## Chlorocebus sabaeus PCYOX1 (Prenylcysteine oxidase 1)

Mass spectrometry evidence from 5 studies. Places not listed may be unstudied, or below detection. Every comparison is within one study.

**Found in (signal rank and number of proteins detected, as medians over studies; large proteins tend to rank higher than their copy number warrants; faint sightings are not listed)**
- Vero E6 cells (Chlorocebus sabaeus with Severe acute respiratory syndrome coronavirus 2) — #1700 of 4300 (4 studies, 630 to 2700)
- COS-7 cells — #2300 of 7900 (1 study)
- Vero E6 cells — #2700 of 6100 (1 study)